SH3 and multiple ankyrin repeat domains protein 1 (Shank1), Mus musculus

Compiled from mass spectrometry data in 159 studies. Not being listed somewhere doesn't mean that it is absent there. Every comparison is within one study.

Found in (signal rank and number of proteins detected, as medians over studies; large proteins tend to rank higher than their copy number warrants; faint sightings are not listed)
• prefrontal cortex; no. 410 of 5600 (4 studies, 170 to 770)
• thalamus; no. 580 of 5200 (2 studies, 480 to 680)
• Purkinje cells; no. 600 of 2600 (1 study)
• hippocampus; no. 800 of 4400 (38 studies, middle half 610 to 1200)
• medial prefrontal cortex; no. 630 of 2400 (1 study)
• cerebellum; no. 810 of 3300 (12 studies, middle half 600 to 1000)
• brain; no. 1100 of 5200 (40 studies, middle half 630 to 1900)
• cerebral cortex; no. 1100 of 5000 (13 studies, middle half 530 to 1500)
• cortex; no. 1000 of 4200 (3 studies, 950 to 3200)
• olfactory bulb; no. 1300 of 5200 (2 studies, 710 to 1900)
• frontal cortex; no. 1300 of 5400 (2 studies, 1200 to 1500)
• dentate gyrus; no. 1200 of 3800 (2 studies, 1100 to 1300)
• motor cortex; no. 970 of 2100 (1 study)
• cortical neurons; no. 1600 of 4800 (4 studies, 1400 to 3400)
• midbrain; no. 1800 of 5100 (1 study)
• hippocampal graft (Homo sapiens with Mus musculus); no. 2500 of 7600 (1 study)
• mixed forebrain culture; no. 1700 of 3300 (1 study)
• cortical GFP-negative cells; no. 2000 of 4700 (1 study)
• striatum; no. 2200 of 5700 (7 studies, 370 to 3400)
• hypothalamus; no. 2500 of 7100 (3 studies, 2400 to 4300)
• primary neurons; no. 3100 of 9200 (1 study)
• hippocampal neurons; no. 3000 of 7300 (2 studies, 2500 to 3400)
• hippocampal CA pyramidal cell layer; no. 2400 of 3800 (1 study)
• heart; no. 3100 of 5500 (1 study)
• cultured hippocampal neurons; no. 2900 of 4400 (1 study)
• retina; no. 3000 of 4500 (3 studies, 2700 to 4700)
• kidney glomerulus; no. 5800 of 8800 (1 study)

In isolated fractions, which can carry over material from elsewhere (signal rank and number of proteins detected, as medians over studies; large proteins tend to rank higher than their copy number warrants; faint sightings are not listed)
• brain, membranes; no. 200 of 3900 (3 studies, 190 to 950)
• hippocampus, FACS-sorted mossy fiber synaptosomes; no. 190 of 2400 (1 study)
• prefrontal cortex, synaptic membranes; no. 210 of 3100 (1 study)
• cerebral cortex, synaptoneurosomes; no. 300 of 5500 (2 studies, 140 to 460)
• cerebral cortex, synaptic fraction; no. 180 of 1700 (1 study)
• cerebral cortex, synaptosomes; no. 400 of 6400 (2 studies, 290 to 500)
• brain, synaptoneurosomes; no. 360 of 4300 (1 study)
• hippocampus, synaptic membranes; no. 310 of 2900 (1 study)
• cerebellum, synaptic membranes; no. 340 of 3000 (1 study)
• hippocampus, synaptosomes; no. 450 of 4800 (5 studies, 220 to 730)
• brain, synaptic vesicles; no. 380 of 3100 (1 study)
• frontal cortex, synaptosomes; no. 400 of 2800 (1 study)
• cerebral cortex, synaptic membranes; no. 260 of 1100 (1 study)
• forebrain, integral membranes; no. 450 of 1900 (1 study)
• brain, synaptosomes; no. 460 of 1800 (1 study)
• brain, mitochondria; no. 660 of 3100 (1 study)
• synaptosomes; no. 680 of 3000 (1 study)
• striatum, synaptic membranes; no. 720 of 3000 (1 study)
• cerebral cortex, cytosol; no. 1500 of 8200 (1 study)
• hippocampus, cytosol; no. 1900 of 7800 (1 study)

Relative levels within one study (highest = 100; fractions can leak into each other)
• brain 100, liver 18, kidney 16
• brain 100, liver 25, kidney 21
• brain 100, spleen 53, lung 46, gonadal adipose tissue 45
• dorsal spinal cord 100
• cerebellum 100, hippocampus 61, frontal cortex 53, olfactory bulb 38, down to striatum 24

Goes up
• brain of C57BL/6J mice | 4 weeks vs 1 week of age | 3.5-fold (n=9)
• neocortex lysate of CD-1 mice | P0 vs E17 | 1.8-fold (n=3)

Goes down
• YFP-high sorted Purkinje neurons of mice | Mfn2 knockout vs control, at 8 weeks | 2.4-fold (n=3)

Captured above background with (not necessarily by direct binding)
• anti-PKA phospho-substrate (RRXS/T) pull-downs from wild-type mouse brain | PKA phospho-substrate antibody pull-down vs IgG control | quantified only in PKA substrate IP (n=4)
• biotin-labeled proteins enriched from mouse cerebellum after in vivo photo-proximity labeling with GRID2 nanobody Nb381-DBF and labeling reagent 1 | light irradiation (100 mA) vs no light | 2.1-fold (n=2)
• biotin-labeled proteins enriched from mouse cerebellum after in vivo photo-proximity labeling with GRID2 nanobody Nb381-DBF and labeling reagent 2 | light irradiation (100 mA) vs no light | 4.1-fold (n=2)
• biotin-labeled proteins enriched from mouse cerebellum after in vivo photo-proximity labeling with GRID2 nanobody Nb381-DBF and labeling reagent 2 | light irradiation (50 mA) vs 0 mA | 4.4-fold (n=2)
• biotin-labeled proteins enriched from mouse cerebellum after in vivo photo-proximity labeling with GRID2 nanobody Nb381-DBF and labeling reagent 3 (Hyd-PEG4-dBt) | light irradiation (100 mA) vs no light | 3-fold (n=2)
• biotin-labeled proteins enriched from mouse cerebellum after in vivo photo-proximity labeling with labeling reagent 2 | Nb381-DBF (GRID2-targeted) vs MBF-COOH photosensitizer | 5-fold (n=2)
• streptavidin pull-downs of biotinylated proteins from mouse cortical neurons | PSD95 turboID vs cytosolic turboID | 6-fold (n=2)
• streptavidin pull-downs of biotinylated proteins from mouse cortical neurons | Homer1 turboID vs cytosolic turboID | 14-fold (n=2)
• streptavidin pull-downs of biotinylated proteins from mouse cortical neurons | PSD95 turboID vs no turboID | 11-fold (n=2)
• BioID streptavidin pull-downs from cultured mouse cortical neurons | PSD95 BioID pull-down vs luciferase BioID control | 2.4-fold (n=3)
• biotinylated proteins captured from hippocampal CA1 pyramidal neurons of mice | PSD95 intrabody-TurboID vs control TurboID, wild-type mice, 1 month | 3.5-fold (n=4)
• biotinylated proteins captured from hippocampal CA1 pyramidal neurons of mice | PSD95 intrabody-TurboID vs control TurboID, AppNL-G-F mice, 1 month | 3.4-fold (n=4)
• biotinylated proteins captured from hippocampal CA1 pyramidal neurons of mice | PSD95 intrabody-TurboID vs control TurboID, wild-type mice, 6 months | 3.5-fold (n=4)
• biotinylated proteins captured from hippocampal CA1 pyramidal neurons of mice | PSD95 intrabody-TurboID vs control TurboID, AppNL-G-F mice, 6 months | 4-fold (n=4); this study has 4 more such comparisons
• anti-FLAG pull-downs from hippocampus of P150 mice | PSD95-FLAG pull-down vs no-FLAG control | 7.9-fold (n=3)
• streptavidin pull-downs from somatosensory cortex of Tlx3-Cre mice (layer 5 IT neurons) | PSD-targeted TurboID vs no TurboID | 42-fold (n=2)
• streptavidin pull-downs from somatosensory cortex of Tlx3-Cre mice (layer 5 IT neurons) | PSD-targeted TurboID vs cytoplasmic TurboID | 6.8-fold (n=3)
• streptavidin pull-downs from somatosensory cortex of Sim1-Cre mice (layer 5 PT neurons) | PSD-targeted TurboID vs no TurboID | 42-fold (n=2)
• streptavidin pull-downs from somatosensory cortex of Sim1-Cre mice (layer 5 PT neurons) | PSD-targeted TurboID vs cytoplasmic TurboID | 5.9-fold (n=3)
• streptavidin pull-downs from ventral midbrain of adult mice with APEX2 expressed in dopaminergic neurons | APEX2 labeling vs APEX2-negative control | quantified only in VM APEX2 (n=4)

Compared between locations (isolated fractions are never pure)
• Mus musculus | isolated brain endothelial cells vs full brain tissue | 23-fold lower (n=4)
• Mus musculus | cerebellum vs frontal cortex | 1.9-fold higher (n=8)
• Mus musculus | GFP-positive interneurons vs GFP-negative cells, both sham | 2.9-fold higher (n=6)
• Mus musculus | dorsal spinal cord vs dorsal root ganglia | quantified only in Spinal cord (n=6)
• Mus musculus | kidney vs brain | 6.4-fold lower (n=2)
• Mus musculus | kidney vs brain | 4.8-fold lower (n=2)
• Mus musculus | liver vs brain | 5.7-fold lower (n=2)
• Mus musculus | liver vs brain | 4.1-fold lower (n=2)

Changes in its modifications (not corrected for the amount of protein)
• S1291 phosphorylation (D3YZU1): hippocampus of adult male C57BL/6N mice | pilocarpine-induced status epilepticus vs mock treatment, both 4 h after, diazepam given to both | 1.4-fold higher (n=4)
• S1386 phosphorylation (D3YZU1): cultured hippocampal neurons from mouse embryos (DIV21) | high KCl (56 mM, 5 min) vs low KCl (5.6 mM, 5 min) | 3.3-fold lower (n=4)
• S1434 phosphorylation (D3YZU1): cortex of 4-6 week-old mice | TrkC D240A;D242A knock-in vs wild type | 1.4-fold higher (n=4)
• S1442 phosphorylation (D3YZU1): cultured hippocampal neurons from mouse embryos (DIV21) | high KCl (56 mM, 5 min) vs low KCl (5.6 mM, 5 min) | 2.1-fold lower (n=4)
• S1528 phosphorylation (D3YZU1): cultured hippocampal neurons from mouse embryos (DIV21) | high KCl (56 mM, 5 min) vs low KCl (5.6 mM, 5 min) | 1.8-fold lower (n=4)
• S1536 phosphorylation (D3YZU1): cultured hippocampal neurons from mouse embryos (DIV21) | high KCl (56 mM, 5 min) vs low KCl (5.6 mM, 5 min) | 1.6-fold lower (n=4)
• S1539 phosphorylation (D3YZU1): cultured hippocampal neurons from mouse embryos (DIV21) | high KCl (56 mM, 5 min) vs low KCl (5.6 mM, 5 min) | 2.1-fold lower (n=4)
• S1539 phosphorylation (D3YZU1): hippocampus of 4-week-old mice | TrkC D240A;D242A knock-in vs wild type | 1.4-fold higher (n=4)
• S4 phosphorylation (D3YZU1): cultured hippocampal neurons from mouse embryos (DIV21) | high KCl (56 mM, 5 min) vs low KCl (5.6 mM, 5 min) | 1.5-fold higher (n=4)
• S499 and/or S501 phosphorylation (D3YZU1): cultured hippocampal neurons from mouse embryos (DIV21) | high KCl (56 mM, 5 min) vs low KCl (5.6 mM, 5 min) | 1.9-fold lower (n=4)
• S519 phosphorylation (D3YZU1): cultured hippocampal neurons from mouse embryos (DIV21) | high KCl (56 mM, 5 min) vs low KCl (5.6 mM, 5 min) | 2.4-fold lower (n=4)
• S534 phosphorylation (D3YZU1): hippocampus of adult male C57BL/6N mice | pilocarpine-induced status epilepticus vs mock treatment, both 24 h after, diazepam given to both | 1.3-fold higher (n=4)
• S540 phosphorylation (D3YZU1): cultured hippocampal neurons from mouse embryos (DIV21) | high KCl (56 mM, 5 min) vs low KCl (5.6 mM, 5 min) | 2.5-fold lower (n=4)
• S558 phosphorylation (D3YZU1): cortex of 4-6 week-old mice | TrkC D240A;D242A knock-in vs wild type | 1.7-fold higher (n=4)
• S574 phosphorylation (D3YZU1): hippocampus of adult male C57BL/6N mice | pilocarpine-induced status epilepticus vs mock treatment, both 4 h after, diazepam given to both | 1.5-fold higher (n=4)
• S638 phosphorylation (D3YZU1): cortex of 4-6 week-old mice | TrkC D240A;D242A knock-in vs wild type | 1.3-fold lower (n=4)
• S8 phosphorylation (D3YZU1): cultured hippocampal neurons from mouse embryos (DIV21) | high KCl (56 mM, 5 min) vs low KCl (5.6 mM, 5 min) | 1.7-fold higher (n=4)
• S898 phosphorylation (D3YZU1): cultured hippocampal neurons from mouse embryos (DIV21) | high KCl (56 mM, 5 min) vs low KCl (5.6 mM, 5 min) | 1.9-fold lower (n=4)
• S898 phosphorylation (D3YZU1): hippocampus of adult male C57BL/6N mice | pilocarpine-induced status epilepticus vs mock treatment, both 4 h after, diazepam given to both | 1.4-fold higher (n=4)
• T1538 phosphorylation (D3YZU1): cortex of 4-6 week-old mice | TrkC D240A;D242A knock-in vs wild type | 1.5-fold higher (n=4)